== SEPT7 – Uncharacterized protein in Gallus gallus ==

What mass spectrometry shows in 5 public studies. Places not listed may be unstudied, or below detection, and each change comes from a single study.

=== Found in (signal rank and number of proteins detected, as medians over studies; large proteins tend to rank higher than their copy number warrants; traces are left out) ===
- chondrogenic micromass culture: no. 260 of 5900 (1 study)
- DT40 cells: no. 430 of 6100 (1 study)
- bursa of Fabricius (Gallus gallus with Reticuloendotheliosis virus): no. 520 of 5600 (1 study)
- skeletal muscle: no. 270 of 1000 (1 study)
- liver: no. 660 of 1200 (1 study)

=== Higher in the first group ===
- day 15 vs day 1 of chondrogenic culture, in chondrogenic micromass cultures from chicken embryonic limb bud chondroprogenitor cells: 1.8× (n=3)

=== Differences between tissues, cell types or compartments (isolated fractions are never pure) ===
- migrasomes (collagen) vs cell body, in Gallus gallus embryo cells: 1.4× higher (n=3)